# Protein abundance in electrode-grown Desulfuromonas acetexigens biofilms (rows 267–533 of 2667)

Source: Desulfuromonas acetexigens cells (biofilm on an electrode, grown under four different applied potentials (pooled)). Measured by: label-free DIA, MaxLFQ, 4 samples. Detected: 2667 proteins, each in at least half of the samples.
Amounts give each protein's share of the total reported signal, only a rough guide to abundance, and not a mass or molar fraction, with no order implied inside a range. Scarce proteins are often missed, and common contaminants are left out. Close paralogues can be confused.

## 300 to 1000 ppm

| gene name | name |
| --- | --- |
| accA | Acetyl-coenzyme A carboxylase carboxyl transferase subunit alpha |
| adk | Adenylate kinase |
| ahcY | Adenosylhomocysteinase |
| amrA | AmmeMemoRadiSam system protein A |
| argB | Acetylglutamate kinase |
| argF | Ornithine carbamoyltransferase |
| argJ | Arginine biosynthesis bifunctional protein ArgJ |
| bamA | Outer membrane protein assembly factor BamA |
| clpP | ATP-dependent Clp protease proteolytic subunit |
| cysK | Cysteine synthase |
| dapB | 4-hydroxy-tetrahydrodipicolinate reductase |
| ddl | D-alanine--D-alanine ligase |
| dnaJ | Chaperone protein DnaJ |
| dxs | 1-deoxy-D-xylulose-5-phosphate synthase |
| efp | Elongation factor P |
| elbB | Isoprenoid biosynthesis glyoxalase ElbB |
| fabD | Malonyl CoA-acyl carrier protein transacylase |
| FL622_00250 | Aminopeptidase P family protein |
| FL622_00285 | Prepilin-type N-terminal cleavage/methylation domain-containing protein |
| FL622_00650 | Thioredoxin family protein |
| FL622_00670 | Pyridoxal phosphate-dependent aminotransferase |
| FL622_00865 | Zinc ribbon domain-containing protein |
| FL622_00890 | Membrane integrity-associated transporter subunit PqiC |
| FL622_01075 | Pseudouridine synthase |
| FL622_01170 | Response regulator |
| FL622_01530 | Phenylacetate-coenzyme A ligase |
| FL622_01535 | Indolepyruvate oxidoreductase subunit beta |
| FL622_01550 | Na/Pi cotransporter family protein |
| FL622_02320 | M42 family metallopeptidase |
| FL622_02540 | Glycine zipper family protein |
| FL622_02710 | TolC family protein |
| FL622_02895 | Peptidoglycan-binding protein |
| FL622_02905 | DUF4139 domain-containing protein |
| FL622_02950 | Sigma-54-dependent Fis family transcriptional regulator |
| FL622_02980 | Response regulator |
| FL622_03020 | histidine kinase |
| FL622_03235 | Cytochrome c biogenesis protein ResB |
| FL622_03335 | DUF362 domain-containing protein |
| FL622_03415 | Molybdopterin-dependent oxidoreductase |
| FL622_03645 | CoA-binding protein |
| FL622_03685 | D-3-phosphoglycerate dehydrogenase |
| FL622_03705 | HAMP domain-containing protein |
| FL622_03895 | Rrf2 family transcriptional regulator |
| FL622_04090 | histidine kinase |
| FL622_04300 | YbbR-like domain-containing protein |
| FL622_04385 | Thiamine biosynthesis protein ThiF |
| FL622_05360 | Homoserine dehydrogenase |
| FL622_05465 | Ferritin |
| FL622_05495 | Histidine triad nucleotide-binding protein |
| FL622_05545 | Twin-arginine translocation signal domain-containing protein |
| FL622_05900 | SDR family oxidoreductase |
| FL622_05905 | FAD-binding oxidoreductase |
| FL622_06000 | Nucleotide sugar dehydrogenase |
| FL622_06215 | GAF domain-containing protein |
| FL622_06340 | Type II secretion system F family protein |
| FL622_06590 | Biotin carboxylase |
| FL622_06595 | Acetyl-CoA carboxylase carboxyltransferase subunit |
| FL622_06765 | ABC transporter substrate-binding protein |
| FL622_06825 | DUF1318 domain-containing protein |
| FL622_06845 | DUF481 domain-containing protein |
| FL622_06950 | PpiC domain-containing protein |
| FL622_06985 | Doubled CXXCH motif domain-containing protein |
| FL622_07005 | Zinc ribbon-containing protein |
| FL622_07100 | Chemotaxis protein |
| FL622_07145 | NAD-dependent malic enzyme |
| FL622_07255 | Uncharacterized protein |
| FL622_07625 | NAD(P)/FAD-dependent oxidoreductase |
| FL622_07740 | DUF4136 domain-containing protein |
| FL622_08110 | UPF0234 protein FL622_08110 |
| FL622_08140 | Methyl-accepting chemotaxis protein |
| FL622_08205 | HAMP domain-containing protein |
| FL622_08420 | Recombination-associated protein RdgC |
| FL622_08480 | Acyl-CoA carboxylase subunit beta |
| FL622_08515 | DUF4410 domain-containing protein |
| FL622_08635 | Uncharacterized protein |
| FL622_08640 | Alanine--glyoxylate aminotransferase family protein |
| FL622_08650 | Alpha-1,4 glucan phosphorylase |
| FL622_09075 | Tetratricopeptide repeat protein |
| FL622_09125 | Chemotaxis protein CheX |
| FL622_09190 | TRAP transporter substrate-binding protein |
| FL622_09250 | Uncharacterized protein |
| FL622_09270 | Rubrerythrin family protein |
| FL622_09390 | Octaprenyl diphosphate synthase |
| FL622_09435 | Tetratricopeptide repeat protein |
| FL622_09480 | DUF2959 domain-containing protein |
| FL622_09520 | aspartate-semialdehyde dehydrogenase |
| FL622_09635 | Pyruvate carboxylase |
| FL622_09735 | Lipoprotein SmpA/OmlA domain-containing protein |
| FL622_09890 | Alkyl hydroperoxide reductase C |
| FL622_09980 | Serine protein kinase PrkA |
| FL622_10040 | Probable transcriptional regulatory protein FL622_10040 |
| FL622_10195 | Cytochrome C |
| FL622_10215 | YggT family protein |
| FL622_10230 | Diguanylate cyclase |
| FL622_10325 | PHP domain-containing protein |
| FL622_10400 | Cytochrome C |
| FL622_10615 | Penicillin-binding protein activator LpoB |
| FL622_10950 | M23 family metallopeptidase |
| FL622_10965 | Ferritin |
| FL622_11270 | Dinitrogenase iron-molybdenum cofactor biosynthesis protein |
| FL622_11280 | Iron-sulfur cluster carrier protein |
| FL622_11575 | J domain-containing protein |
| FL622_11640 | Radical SAM protein |
| FL622_11835 | DUF5666 domain-containing protein |
| FL622_11965 | Peptidyl-prolyl cis-trans isomerase |
| FL622_12195 | (Fe-S)-binding protein |
| FL622_12200 | Electron transfer flavoprotein subunit alpha |
| FL622_12205 | Electron transfer flavoprotein subunit beta/FixA family protein |
| FL622_12275 | N-acetyltransferase |
| FL622_12340 | Glyceraldehyde-3-phosphate dehydrogenase |
| FL622_12520 | Tellurite resistance TerB family protein |
| FL622_12525 | LemA family protein |
| FL622_12630 | Ferrous iron transport protein A |
| FL622_12645 | LbtU family siderophore porin |
| FL622_13510 | DUF853 family protein |
| FL622_13550 | Sigma-54-dependent Fis family transcriptional regulator |
| FL622_13605 | Universal stress protein |
| FL622_13640 | Response regulator transcription factor |
| FL622_14230 | DUF3426 domain-containing protein |
| FL622_14570 | Superoxide dismutase |
| FL622_14630 | Catalase |
| FL622_14870 | histidine kinase |
| FL622_14875 | Response regulator |
| FL622_14890 | Response regulator |
| FL622_15135 | Acryloyl-CoA reductase |
| FL622_15360 | Aldehyde:ferredoxin oxidoreductase |
| FL622_15935 | GntR family transcriptional regulator |
| FL622_16030 | Beta sliding clamp |
| FL622_16060 | Peptidyl-prolyl cis-trans isomerase |
| FL622_16270 | Helix-turn-helix domain-containing protein |
| FL622_16275 | Oxidoreductase |
| FL622_16305 | 4Fe-4S dicluster domain-containing protein |
| FL622_16575 | FAD-binding protein |
| FL622_16670 | Pyridoxamine 5'-phosphate oxidase family protein |
| fliF | Flagellar M-ring protein |
| fliW | Flagellar assembly factor FliW |
| fmt | Methionyl-tRNA formyltransferase |
| fsa | Probable transaldolase |
| glmM | Phosphoglucosamine mutase |
| glmS | Glutamine--fructose-6-phosphate aminotransferase [isomerizing] |
| glnS | Glutamine--tRNA ligase |
| glpX | Fructose-1,6-bisphosphatase |
| glyQ | Glycine--tRNA ligase alpha subunit |
| glyS | Glycine--tRNA ligase beta subunit |
| gspD | Type II secretion system protein GspD |
| guaA | GMP synthase [glutamine-hydrolyzing] |
| hemB | Delta-aminolevulinic acid dehydratase |
| hemC | Porphobilinogen deaminase |
| hemG | Protoporphyrinogen oxidase |
| hisZ | ATP phosphoribosyltransferase regulatory subunit |
| hpt | Hypoxanthine phosphoribosyltransferase |
| hslU | ATP-dependent protease ATPase subunit HslU |
| hybA | Hydrogenase 2 operon protein HybA |
| infA | Translation initiation factor IF-1 |
| infB | Translation initiation factor IF-2 |
| infC | Translation initiation factor IF-3 |
| kdsB | 3-deoxy-manno-octulosonate cytidylyltransferase |
| lysS | Lysine--tRNA ligase |
| mlaD | Outer membrane lipid asymmetry maintenance protein MlaD |
| mreB | Cell shape-determining protein MreB |
| mtnP | S-methyl-5'-thioadenosine phosphorylase |
| murC | UDP-N-acetylmuramate--L-alanine ligase |
| murE | UDP-N-acetylmuramoyl-L-alanyl-D-glutamate--2,6-diaminopimelate ligase |
| murF | UDP-N-acetylmuramoyl-tripeptide--D-alanyl-D-alanine ligase |
| murG | UDP-N-acetylglucosamine--N-acetylmuramyl-(pentapeptide) pyrophosphoryl-undecaprenol N-acetylglucosamine transferase |
| nifS | Cysteine desulfurase IscS |
| nusG | Transcription termination/antitermination protein NusG |
| pepA | Probable cytosol aminopeptidase |
| pfkA | ATP-dependent 6-phosphofructokinase |
| pheS | Phenylalanine--tRNA ligase alpha subunit |
| pilM | Type IV pilus assembly protein PilM |
| pta | phosphate acetyltransferase |
| purB | Adenylosuccinate lyase |
| purD | Phosphoribosylamine--glycine ligase |
| purE | N5-carboxyaminoimidazole ribonucleotide mutase |
| pyrG | CTP synthase |
| pyrH | Uridylate kinase |
| queC | 7-cyano-7-deazaguanine synthase |
| recA | Protein RecA |
| rho | Transcription termination factor Rho |
| ribBA | Riboflavin biosynthesis protein RibBA |
| ribH | 6,7-dimethyl-8-ribityllumazine synthase |
| rplP | 50S ribosomal protein L16 |
| rpmC | 50S ribosomal protein L29 |
| rpmE | 50S ribosomal protein L31 |
| rpoD | RNA polymerase sigma factor RpoD |
| rpsF | 30S ribosomal protein S6 |
| rpsL | 30S ribosomal protein S12 |
| secE | Protein translocase subunit SecE |
| sucC | Succinate--CoA ligase |
| sucD | Succinate--CoA ligase |
| tkt | transketolase |
| trpS | Tryptophan--tRNA ligase |
| typA | 50S ribosomal subunit assembly factor BipA |
| valS | Valine--tRNA ligase |

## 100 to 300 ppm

| gene name | protein name |
| --- | --- |
| argC | N-acetyl-gamma-glutamyl-phosphate reductase |
| argH | Argininosuccinate lyase |
| clpB | Chaperone protein ClpB |
| ettA | Energy-dependent translational throttle protein EttA |
| fbp | Fructose-1,6-bisphosphatase class 1 |
| FL622_00335 | Hsp70 family protein |
| FL622_01010 | RidA family protein |
| FL622_01520 | Phenylacetate-coenzyme A ligase |
| FL622_01730 | Tetratricopeptide repeat protein |
| FL622_03660 | PilT/PilU family type 4a pilus ATPase |
| FL622_03750 | AMP nucleosidase |
| FL622_04420 | 2-oxo acid dehydrogenase subunit E2 |
| FL622_04665 | UDP-N-acetylglucosamine 2-epimerase (Non-hydrolyzing) |
| FL622_04670 | mannose-1-phosphate guanylyltransferase |
| FL622_05645 | Phage tail protein |
| FL622_05710 | Flavin reductase family protein |
| FL622_05825 | inorganic diphosphatase |
| FL622_06130 | Gfo/Idh/MocA family oxidoreductase |
| FL622_06250 | Threonine synthase |
| FL622_06260 | P-II family nitrogen regulator |
| FL622_06315 | C-type cytochrome |
| FL622_06980 | YncE family protein |
| FL622_07115 | histidine kinase |
| FL622_07150 | Hsp20/alpha crystallin family protein |
| FL622_07380 | Cytochrome ubiquinol oxidase subunit I |
| FL622_08065 | Nucleotidyltransferase |
| FL622_08200 | Chemotaxis protein CheV |
| FL622_08475 | Oxaloacetate decarboxylase gamma chain |
| FL622_08745 | Flagellar assembly protein T N-terminal domain-containing protein |
| FL622_08875 | Pyridine nucleotide-disulfide oxidoreductase |
| FL622_08965 | LemA family protein |
| FL622_09015 | GTPase domain-containing protein |
| FL622_09020 | Roadblock/LC7 domain-containing protein |
| FL622_09260 | DUF2807 domain-containing protein |
| FL622_09420 | Rne/Rng family ribonuclease |
| FL622_09930 | MBL fold metallo-hydrolase |
| FL622_10220 | Phospho-2-dehydro-3-deoxyheptonate aldolase |
| FL622_10245 | ABC-type glycine betaine transport system substrate-binding domain-containing protein |
| FL622_10265 | Carboxypeptidase regulatory-like domain-containing protein |
| FL622_10365 | Universal stress protein |
| FL622_11235 | DUF302 domain-containing protein |
| FL622_12795 | TIGR03016 family PEP-CTERM system-associated outer membrane protein |
| FL622_13045 | S41 family peptidase |
| FL622_13075 | Type II secretion system protein |
| FL622_13230 | Sugar kinase |
| FL622_13575 | Extracellular solute-binding protein |
| FL622_14880 | DUF4388 domain-containing protein |
| FL622_14920 | Cyclic nucleotide-binding domain-containing protein |
| FL622_15195 | Type IV pilus twitching motility protein PilT |
| FL622_15325 | Aminopeptidase P family protein |
| FL622_15975 | Polymer-forming cytoskeletal protein |
| FL622_16075 | Uncharacterized protein |
| FL622_16345 | DUF3014 domain-containing protein |
| FL622_16380 | 6-bladed beta-propeller |
| gpmI | 2,3-bisphosphoglycerate-independent phosphoglycerate mutase |
| ileS | Isoleucine--tRNA ligase |
| lepB | Signal peptidase I |
| leuS | Leucine--tRNA ligase |
| lptA | Lipopolysaccharide transport periplasmic protein LptA |
| metG | Methionine--tRNA ligase |
| nadA | Quinolinate synthase |
| nadC | nicotinate-nucleotide diphosphorylase (carboxylating) |
| pckA | Phosphoenolpyruvate carboxykinase (ATP) |
| pgm | Phosphoglucomutase (Alpha-D-glucose-1,6-bisphosphate-dependent) |
| pheA | Bifunctional chorismate mutase/prephenate dehydratase |
| proA | Gamma-glutamyl phosphate reductase |
| pyrR | Bifunctional protein PyrR |
| rfbD | dTDP-4-dehydrorhamnose reductase |
| rpiB | Ribose 5-phosphate isomerase B |
| rplT | 50S ribosomal protein L20 |
| rpsA | 30S ribosomal protein S1 |
| tyrS | Tyrosine--tRNA ligase |